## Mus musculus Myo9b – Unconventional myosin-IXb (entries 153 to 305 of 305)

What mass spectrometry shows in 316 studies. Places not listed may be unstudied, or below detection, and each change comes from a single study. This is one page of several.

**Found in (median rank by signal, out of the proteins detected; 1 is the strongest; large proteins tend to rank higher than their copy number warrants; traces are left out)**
* CGR8 cells; rank 3800 of 6000 (1 study)
* hematopoietic progenitor cells; rank 4000 of 6600 (1 study)
* cortex; rank 4100 of 6700 (1 study)
* MIN6 cells; rank 4600 of 8300 (1 study)
* gastruloids; rank 3700 of 5500 (1 study)
* gonadal adipose tissue; rank 4100 of 6400 (1 study)
* kidney glomerulus; rank 4900 of 8800 (1 study)
* stomach; rank 4700 of 7700 (2 studies, 4400 to 5000)
* ovary; rank 4800 of 7900 (1 study)
* glomerulus; rank 4200 of 6100 (3 studies, 1500 to 5600)
* brain; rank 5000 of 8400 (4 studies, 1200 to 6200)
* colon epithelium (Mus musculus with Citrobacter rodentium); rank 4400 of 6300 (1 study)
* spinal cord; rank 4600 of 6900 (1 study)
* hippocampus; rank 4600 of 6800 (1 study)
* spinal cord stem cell cultures; rank 5300 of 7700 (1 study)

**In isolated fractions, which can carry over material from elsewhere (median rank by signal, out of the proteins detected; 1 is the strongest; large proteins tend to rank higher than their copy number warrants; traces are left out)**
* embryonic stem cells, mitotic chromosomes; rank 14 of 3100 (1 study)
* bone marrow neutrophils, neutrophil extracellular traps; rank 640 of 4600 (1 study)
* blood plasma, extracellular vesicles; rank 380 of 1500 (1 study)
* bone marrow neutrophils, neutrophil extracellular traps (Mus musculus with SFTS virus); rank 830 of 4200 (1 study)
* T-cell blasts, exosomes; rank 770 of 3100 (1 study)
* T-cell blasts, T-cell immunological synaptosomes; rank 800 of 3300 (1 study)
* pluripotent stem cells, chromatin; rank 1500 of 5600 (1 study)
* striatum, synaptosomes; rank 1900 of 7800 (1 study)
* bone marrow, cytoplasm; rank 2100 of 7300 (1 study)

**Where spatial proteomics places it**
* actin cytoskeleton; E14TG2a cells

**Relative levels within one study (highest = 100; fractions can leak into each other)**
* cultured microglia 100, BV-2 cells 22, microglia 8
* spleen 100, bone marrow 87, lung 66, small intestine 57, down to large intestine 35
* sciatic nerve 100, dorsal root ganglion 89, paw skin 34
* fractions of 4T1 cells: small extracellular vesicles 100, large extracellular vesicles 46, blebbisomes 32, motile vesicles 19, down to 2800 g pellet 13

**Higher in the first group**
* primary B cells from mouse lymph nodes; activated vs naive: 1.9× (n=3)
* decellularized extracellular matrix of colon from mice; DSS colitis day 10 vs healthy: 1.5× (n=5)
* corpus callosum of mice; lysolecithin lesion at 7 dpi vs no injection: quantified only in 7 dpi (n=4)
* corpus callosum of mice; lysolecithin lesion at 14 dpi vs no injection: quantified only in 14 dpi (n=5)
* distal colon of mice; treated vs untreated: 1.6× (n=8)
* neutrophils differentiated from mouse Hoxb8 cells for 4 days vs mouse Hoxb8 cell-derived progenitors, before differentiation; day 4 neutrophils vs day 0 progenitors, control cells: 3.5× (n=3)
* livers of 5-week-old HyD-LIR flox/flox mice; hepatocyte-specific HyD-LIR-Venus expression (Alb-Cre) vs HyD-LIR flox/flox control without Cre: 2.8×
* livers of adult female mice after 24 h fasting; hepatocyte Tsc1 knockout with RagA GTP vs wild type: 1.4× (n=4)
* cytoplasmic fraction of livers from 3-month-old C57BL/6 mice; hepatocyte-specific Atg7 knockout vs control: 4.8×
* cytoplasmic fraction of livers from 3-month-old C57BL/6 mice; hepatocyte Atg7 knockout with p62 S351A vs control: 2.9×
* cytoplasmic fraction of livers from 3-month-old C57BL/6 mice; hepatocyte Atg7 knockout with p62 T352A vs control: 1.7×
* liver of mice; high-fat diet vs normal chow diet: 1.5× (n=8)
* CD11b-positive microglia isolated from cerebrum of mice; APP NL-G-F knock-in vs wild type, 12 months old: 1.5× (n=3)
* oocyte-like cells (mini-oocytes) induced in culture from mouse embryonic stem cells vs fully grown oocytes collected from ovaries of mice; 4F mini-oocytes (day 21) vs in vivo fully grown oocytes: 1.8× (n=3)

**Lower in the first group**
* splenic CD23+ B cells from mice, purified and stimulated in vitro; TLR9 ligand added vs none, in wild-type B cells stimulated with anti-IgM and anti-CD40: 1.3× (n=4)
* CD8+ T cells from wild-type mice; CD3/CD28 stimulation for 48 h vs not stimulated, Foxk1 knockout: 1.6× (n=4)
* mouse E14Tg2a embryonic stem cells; serum/LIF steady state vs 2iL ground state: 2.5× (n=3)
* mouse E14Tg2a embryonic stem cells; 2iL to serum/LIF for 3 days vs 2iL: 1.6× (n=3)
* immortalized mouse macrophages (wild type); LPS (6 h) vs untreated: 1.7× (n=3)
* kidney of C57BL/6J mice; 4 weeks vs 1 week of age: 2× (n=10)
* cytoplasmic fraction of livers from 3-month-old C57BL/6 mice; p62 T352A knock-in vs p62 wild type, both with hepatocyte Atg7 knockout: 2.9×
* liver of adult male C57BL/6J mice; Lrrc58 knockdown vs scramble shRNA: 1.3× (n=7)
* mouse embryonic fibroblast (MEF) cells; osmotic stress (sucrose 450 mosm/L, 24 h) vs control medium, both Bpgm knockdown: 1.6× (n=5)

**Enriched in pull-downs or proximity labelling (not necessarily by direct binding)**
* benzonase-treated chromatin immunoprecipitates from formaldehyde-crosslinked liver of C57BL/6N mice; BMAL1 pull-down vs IgG control, with benzonase: quantified only in BMAL1 (n=4)
* streptavidin pull-downs with biotinylated RNA oligonucleotides from lysate of mouse NSC-34 cells; Biotin-pd7SK pull-down vs scrambled Biotin-scr control: 2.8× (n=3)
* antibody-guided proximity-labeling pull-downs from mouse RAW264.7 macrophage cells; SSBP1 antibody vs PABPC1 antibody: 2.7× (n=3)

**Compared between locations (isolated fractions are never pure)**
* extracellular vesicles from mouse 4T1 breast cancer cells; MoVes vs small EVs: 4.5× lower (n=3)
* extracellular vesicles from mouse 4T1 breast cancer cells; MoVes vs large EVs: 2.7× lower (n=3)
* Mus musculus; GFP-positive interneurons vs GFP-negative cells, both sham: 1.7× lower (n=6)
* Mus musculus; dorsal spinal cord vs dorsal root ganglia: quantified only in DRG (n=6)
* Mus musculus nuclear extract; kidney vs liver, ZT4: 2.1× lower (n=3)
* Mus musculus nuclear extract; kidney vs liver, ZT7: 2.2× lower (n=3)
* Mus musculus nuclear extract; kidney vs liver, ZT10: 2.1× lower (n=3)
* Mus musculus; liver vs brain: 1.5× lower (n=2)
* Mus musculus; liver vs brain: 1.5× higher (n=2)
* Mus musculus nuclear extract; lung vs liver, ZT10: 2× higher (n=3)
* Mus musculus T-cell blasts; TIS vs parental cell lysate: 3.3× higher (n=3)
* Mus musculus T-cell blasts; exosomes vs parental cell lysate: 4.6× higher (n=3)
* Mus musculus T-cell blasts; TIS vs parental cell lysate: 9.8× higher (n=3)
* Mus musculus; thymus vs spleen: 1.5× higher (n=3)

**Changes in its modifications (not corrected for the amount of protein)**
* S1043 phosphorylation (Q9QY06): mouse Ba/F3 pro-B cells expressing JAK2; JAK2 V617F vs wild-type JAK2, both untreated: 2.8× higher (n=4)
* S1043 phosphorylation (Q9QY06): mouse NMuMG mammary epithelial cells stably expressing the indicated construct; Fgfr2 lacking exon 18 overexpression vs GFP: quantified only in Fgfr2-dE18 (n=4)
* S1043 phosphorylation (Q9QY06): mouse NMuMG mammary epithelial cells stably expressing the indicated construct; Fgfr2 lacking exon 18 vs full-length Fgfr2: quantified only in Fgfr2-dE18 (n=4)
* S1101 phosphorylation (Q9QY06): mouse Ba/F3 pro-B cells expressing JAK2; EPO vs untreated, wild-type JAK2: 2.4× higher (n=4)
* S1101 phosphorylation (Q9QY06): mouse Ba/F3 pro-B cells expressing JAK2; ruxolitinib and EPO vs EPO alone, wild-type JAK2: 2.6× lower (n=4)
* S1101 phosphorylation (Q9QY06): mouse Ba/F3 pro-B cells expressing JAK2 V617F; Ybx1 shRNA knockdown vs non-targeting shRNA: 2.5× lower (n=4)
* S1106 phosphorylation (Q9QY06): mouse Ba/F3 pro-B cells expressing JAK2; ruxolitinib and EPO vs EPO alone, wild-type JAK2: 1.7× lower (n=4)
* S1113 phosphorylation (Q9QY06): mouse 3T3-L1 adipocytes differentiated in culture; dexamethasone vs untreated, both unstimulated: 2× lower (n=4)
* S1113 phosphorylation (Q9QY06): mouse Ba/F3 pro-B cells expressing JAK2; JAK2 V617F vs wild-type JAK2, both untreated: 1.9× lower (n=4)
* S1175 phosphorylation (Q9QY06): mouse 3T3-L1 adipocytes differentiated in culture; chronic insulin vs untreated, both insulin-stimulated: 1.8× lower (n=4)
* S1175 phosphorylation (Q9QY06): mouse 3T3-L1 adipocytes differentiated in culture; dexamethasone vs untreated, both insulin-stimulated: 1.6× lower (n=4)
* S1175 phosphorylation (Q9QY06): mouse 3T3-L1 adipocytes differentiated in culture; dexamethasone vs untreated, both unstimulated: 1.7× lower (n=4)
* S1175 phosphorylation (Q9QY06): mouse Ba/F3 pro-B cells expressing JAK2 V617F; MEK inhibitor vs DMSO: 2.5× lower (n=4)
* S1175 phosphorylation (Q9QY06): quiescent primary lung fibroblasts from mice, grown to confluence in culture; 32 °C vs 37 °C, both in 350 mOsm/l medium: 1.3× higher (n=2)
* S1218 phosphorylation (Q9QY06): 3T3-L1 adipocytes differentiated in culture from fibroblasts; insulin stimulation vs no insulin, both untreated: 1.9× higher (n=4)
* S1218 phosphorylation (Q9QY06): mouse 3T3-L1 adipocytes differentiated in culture; insulin (100 nM, 10 min) vs no insulin, in dexamethasone-treated cells: 2.7× higher (n=4)
* S1218 phosphorylation (Q9QY06): mouse 3T3-L1 adipocytes differentiated in culture; chronic insulin vs untreated, both insulin-stimulated: 2.3× lower (n=4)
* S1218 phosphorylation (Q9QY06): mouse 3T3-L1 adipocytes differentiated in culture; dexamethasone vs untreated, both insulin-stimulated: 1.7× lower (n=4)
* S1218 phosphorylation (Q9QY06): mouse 3T3-L1 adipocytes differentiated in culture; dexamethasone vs untreated, both unstimulated: 3.1× lower (n=4)
* S1218 phosphorylation (Q9QY06): mouse Ba/F3 pro-B cells expressing JAK2; EPO vs untreated, wild-type JAK2: 2× lower (n=4)
* S1218 phosphorylation (Q9QY06): liver of mice; long-acting glucagon analogue vs vehicle, chow diet: 2.6× lower (n=4)
* S1235 phosphorylation (Q9QY06): mouse Ba/F3 pro-B cells expressing JAK2; ruxolitinib and EPO vs EPO alone, wild-type JAK2: 1.9× higher (n=4)
* S1245 phosphorylation (Q9QY06): mouse 3T3-L1 adipocytes differentiated in culture; dexamethasone vs untreated, both insulin-stimulated: 1.8× lower (n=4)
* S1245 phosphorylation (Q9QY06): mouse 3T3-L1 adipocytes differentiated in culture; dexamethasone vs untreated, both unstimulated: 2.1× lower (n=4)
* S1245 phosphorylation (Q9QY06): mouse Ba/F3 pro-B cells expressing JAK2; JAK2 V617F vs wild-type JAK2, both untreated: 2× lower (n=4)
* S1264 phosphorylation (Q9QY06): mouse 3T3-L1 adipocytes differentiated in culture; dexamethasone vs untreated, both insulin-stimulated: 2× lower (n=4)
* S1264 phosphorylation (Q9QY06): mouse 3T3-L1 adipocytes differentiated in culture; dexamethasone vs untreated, both unstimulated: 2.7× lower (n=4)
* S1264 phosphorylation (Q9QY06): mouse Ba/F3 pro-B cells expressing JAK2; EPO vs untreated, wild-type JAK2: 1.7× higher (n=4)
* S1264 phosphorylation (Q9QY06): mouse Ba/F3 pro-B cells expressing JAK2; ruxolitinib and EPO vs EPO alone, wild-type JAK2: 2.7× lower (n=4)
* S1264 phosphorylation (Q9QY06): mouse Ba/F3 pro-B cells expressing JAK2 V617F; Ybx1 shRNA knockdown vs non-targeting shRNA: 1.8× higher (n=4)
* S1264 phosphorylation (Q9QY06): mouse Ba/F3 cells expressing FLT3-ITD with the insertion in the juxtamembrane domain; quizartinib (24 h) vs untreated: 2.1× lower (n=4)
* S1264 phosphorylation (E9QKV6): embryonic hearts of E13.5 mice; Dp1Tyb (three Dyrk1a copies) vs Dp1Tyb with Dyrk1a reduced to two copies: 1.4× higher (n=5)
* S1264 phosphorylation (Q9QY06): hippocampus of adult male C57BL/6N mice; pilocarpine-induced status epilepticus vs mock treatment, both 24 h after, diazepam given to both: 1.4× higher (n=4)
* S1264 phosphorylation (Q9QY06): liver of mice; AgRP neuron-activating transgene vs control genotype, both with intact Npy, 4 h stimulation: 1.8× higher (n=6)
* S1264 phosphorylation (Q9QY06): liver of mice; long-acting glucagon analogue vs vehicle, chow diet: 1.9× higher (n=4)
* S1302 phosphorylation (Q9QY06): ULK1/ULK2 double knockout mouse embryonic fibroblasts; human ULK1 re-expression vs vector control, both starved in HBSS: 4.3× higher (n=5)
* S1302 phosphorylation (Q9QY06): Erk1-knockout, Erk2-null mouse embryonic stem cells expressing analogue-sensitive Erk2 Q103A and inducible cRAF-ErT2; 4OHT induction of cRAF-ErT2 (2 h) vs non-induced, both with DMSO: 1.8× lower (n=3)
* S1302 phosphorylation (Q9QY06): quiescent primary lung fibroblasts from mice, grown to confluence in culture; 32 °C vs 37 °C, both in 350 mOsm/l medium: 2.2× lower (n=2)
* S1302 phosphorylation (Q9QY06): mouse NIH3T3 cell clones stably expressing human Erk1; BVD-523 vs no inhibitor, Erk1 R84S, day 3: 2.9× lower (n=3)
* S1325 phosphorylation (Q9QY06): mouse Ba/F3 cells expressing FLT3-ITD with the insertion in the juxtamembrane domain; quizartinib (24 h) vs untreated: 2× lower (n=4)
* S1325 phosphorylation (Q9QY06): mouse embryonic stem cells (E14TG2a) differentiated towards epiblast-like cells; 72 h of epiblast-like cell induction vs untreated: 3.2× lower (n=4)
* S1325 phosphorylation (Q9QY06): mouse NIH3T3 cell clones stably expressing human Erk1; day 3 vs day 1 after plating, Erk1 R84H: 2.2× lower (n=3)
* S1325 phosphorylation (Q9QY06): mouse NIH3T3 cell clones stably expressing human Erk1; BVD-523 vs no inhibitor, Erk1 R84S, day 3: 8.1× lower (n=3)
* S1325 phosphorylation (Q9QY06): isolated pancreatic islets of mice; norepinephrine (30 min) vs untreated: 1.5× lower (n=3)
* S1327 phosphorylation (Q9QY06): mouse Ba/F3 pro-B cells expressing JAK2; EPO vs untreated, wild-type JAK2: 1.6× lower (n=4)
* S1327 phosphorylation (Q9QY06): ULK1/ULK2 double knockout mouse embryonic fibroblasts; HBSS starvation (1 h) vs fed DMEM, in ULK1-re-expressing cells: 1.6× higher (n=5)
* S1327 phosphorylation (Q9QY06): mouse embryonic stem cells (E14TG2a) differentiated towards epiblast-like cells; 1 h of epiblast-like cell induction vs untreated: 3.8× lower (n=4)
* S1327 phosphorylation (Q9QY06): mouse embryonic stem cells (E14TG2a) differentiated towards epiblast-like cells; 6 h of epiblast-like cell induction vs untreated: 3.9× lower (n=4)
* S1327 phosphorylation (Q9QY06): mouse embryonic stem cells (E14TG2a) differentiated towards epiblast-like cells; 72 h of epiblast-like cell induction vs untreated: 4.9× lower (n=4)
* S1335 phosphorylation (Q9QY06): mouse 3T3-L1 adipocytes differentiated in culture; dexamethasone vs untreated, both unstimulated: 4.2× lower (n=4)
* S1335 phosphorylation (Q9QY06): mouse Ba/F3 cells expressing FLT3-ITD with the insertion in the tyrosine kinase domain; quizartinib (24 h) vs untreated: 3.3× lower (n=4)
* S1335 phosphorylation (Q9QY06): mouse embryonic stem cells (E14TG2a) differentiated towards epiblast-like cells; 1 h of epiblast-like cell induction vs untreated: 3.5× lower (n=4)
* S1335 phosphorylation (Q9QY06): mouse embryonic stem cells (E14TG2a) differentiated towards epiblast-like cells; 72 h of epiblast-like cell induction vs untreated: 4.6× lower (n=4)
* S1371 phosphorylation (Q9QY06): 3T3-L1 adipocytes differentiated in culture from fibroblasts; BCNU and auranofin (2 h) vs untreated, both stimulated with insulin: 1.9× higher (n=4)
* S1371 phosphorylation (Q9QY06): mouse 3T3-L1 adipocytes differentiated in culture; dexamethasone vs untreated, both unstimulated: 2.1× lower (n=4)
* S1371 phosphorylation (Q9QY06): mouse Ba/F3 pro-B cells expressing JAK2; ruxolitinib and EPO vs EPO alone, wild-type JAK2: 1.7× lower (n=4)
* S1371 phosphorylation (Q9QY06): mouse Ba/F3 cells expressing FLT3-ITD with the insertion in the juxtamembrane domain; quizartinib (24 h) vs untreated: 2.3× lower (n=4)
* S1371 phosphorylation (Q9QY06): quiescent primary lung fibroblasts from mice, grown to confluence in culture; 32 °C vs 37 °C, both in 350 mOsm/l medium: 1.4× lower (n=2)
* S1371 phosphorylation (Q9QY06): mouse mammary tumour cells with a conditional p38a (Mapk14) allele, SILAC-labelled cultures, phosphopeptide-enriched; p38a deletion (4-hydroxytamoxifen) vs ethanol vehicle: 1.6× higher (n=7)
* S1647 phosphorylation (Q9QY06): quiescent primary lung fibroblasts from mice, grown to confluence in culture; 450 mOsm/l medium vs 350 mOsm/l control, both at 37 °C: 1.6× higher (n=2)
* S1647 phosphorylation (Q9QY06): quiescent primary lung fibroblasts from mice, grown to confluence in culture; 32 °C vs 37 °C, both in 350 mOsm/l medium: 1.6× higher (n=2)
* S1949 phosphorylation (Q9QY06): mouse Ba/F3 pro-B cells expressing JAK2; JAK2 V617F vs wild-type JAK2, both untreated: 4.6× lower (n=4)
* S1949 phosphorylation (Q9QY06): mouse Ba/F3 pro-B cells expressing JAK2; EPO vs untreated, wild-type JAK2: 2.1× lower (n=4)
* S1949 phosphorylation (Q9QY06): quiescent primary lung fibroblasts from mice, grown to confluence in culture; 32 °C vs 37 °C, both in 350 mOsm/l medium: 1.4× higher (n=2)
* S1949 phosphorylation (Q9QY06): mouse NIH3T3 cell clones stably expressing human Erk1; day 3 vs day 1 after plating, Erk1 R84H: 2.1× higher (n=3)
* S1956 phosphorylation (Q9QY06): mouse Ba/F3 pro-B cells expressing JAK2; JAK2 V617F vs wild-type JAK2, both untreated: quantified only in WT untreated (n=4)
* S1956 phosphorylation (Q9QY06): mouse Ba/F3 pro-B cells expressing JAK2; EPO vs untreated, wild-type JAK2: 2.4× lower (n=4)
* S1956 phosphorylation (Q9QY06): mouse Ba/F3 pro-B cells expressing JAK2; ruxolitinib and EPO vs EPO alone, wild-type JAK2: 2.3× higher (n=4)
* S1961 phosphorylation (Q9QY06): mouse Ba/F3 pro-B cells expressing JAK2; EPO vs untreated, wild-type JAK2: quantified only in WT untreated (n=4)
* S1961 phosphorylation (Q9QY06): mouse Ba/F3 pro-B cells expressing JAK2; ruxolitinib and EPO vs EPO alone, wild-type JAK2: quantified only in WT RUX+EPO (n=4)
* S717 phosphorylation (Q9QY06): Erk1-knockout, Erk2-null mouse embryonic stem cells expressing analogue-sensitive Erk2 Q103A and inducible cRAF-ErT2; 4OHT induction of cRAF-ErT2 (2 h) vs non-induced, both with DMSO: 2.1× higher (n=3)
* S717 phosphorylation (Q9QY06): Erk1-knockout, Erk2-null mouse embryonic stem cells expressing analogue-sensitive Erk2 Q103A and inducible cRAF-ErT2; 1-NM-PP1 vs DMSO pretreatment, both with 4OHT induction: 2.1× lower (n=3)
* S890 phosphorylation (Q9QY06): cortex of 4-6 week-old mice; TrkC D240A;D242A knock-in vs wild type: 1.3× lower (n=4)
* T1111 phosphorylation (Q9QY06): quiescent primary lung fibroblasts from mice, grown to confluence in culture; 32 °C vs 37 °C, both in 350 mOsm/l medium: 1.4× higher (n=2)
* T1317 phosphorylation (Q9QY06): mouse Ba/F3 pro-B cells expressing JAK2; EPO vs untreated, wild-type JAK2: 6.3× higher (n=4)
* T1317 phosphorylation (Q9QY06): mouse Ba/F3 pro-B cells expressing JAK2; ruxolitinib and EPO vs EPO alone, wild-type JAK2: 2.2× lower (n=4)
* T1317 phosphorylation (Q9QY06): ULK1/ULK2 double knockout mouse embryonic fibroblasts; HBSS starvation (1 h) vs fed DMEM, in ULK1-re-expressing cells: 1.7× lower (n=5)
* T1317 phosphorylation (Q9QY06): ULK1/ULK2 double knockout mouse embryonic fibroblasts; human ULK1 re-expression vs vector control, both starved in HBSS: 1.8× higher (n=5)
* T1317 phosphorylation (Q9QY06): immortalised PER2::LUC mouse embryonic fibroblasts; 9 µM SP600125 (24 h) vs vehicle: 2.2× lower (n=4)
* T1317 phosphorylation (Q9QY06): hippocampus of adult male C57BL/6N mice; pilocarpine-induced status epilepticus vs mock treatment, both 4 h after, diazepam given to both: 1.5× higher (n=4)
* T1317 phosphorylation (Q9QY06): mouse NIH3T3 cell clones stably expressing human Erk1; day 3 vs day 1 after plating, Erk1 R84H: 3.1× lower (n=3)
* Y1886 phosphotyrosine (Q9QY06): mouse NMuMG mammary epithelial cells stably expressing the indicated construct; Fgfr2 lacking exon 18 vs full-length Fgfr2: 2× higher (n=3)
* Y22 phosphotyrosine (Q9QY06): mouse NMuMG mammary epithelial cells stably expressing the indicated construct; Fgfr2 lacking exon 18 vs full-length Fgfr2: 2.2× higher (n=3)
* Y739 phosphotyrosine (Q9QY06): mouse NMuMG mammary epithelial cells stably expressing the indicated construct; Fgfr2 lacking exon 18 vs full-length Fgfr2: 2.8× higher (n=3)